== Caenorhabditis elegans CELE_K10C2.8 DUF19 domain-containing protein ==

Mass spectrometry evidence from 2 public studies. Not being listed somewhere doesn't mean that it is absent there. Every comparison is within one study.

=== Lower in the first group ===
  1-day-old adult Caenorhabditis elegans wild-type worms | cisplatin (300 ug/ml, 6 h) vs untreated | 1.5× (n=4)
  1-day-old adult Caenorhabditis elegans sek-1 mutant worms | cisplatin (300 ug/ml, 6 h) vs untreated, in sek-1 mutants | 1.4× (n=4)

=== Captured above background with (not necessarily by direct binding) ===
  TurboID proximity-labelling pull-downs from adult Caenorhabditis elegans | TurboID::NPP-14 pull-down vs TurboID::PIE-1 3'UTR control | 2× (n=3)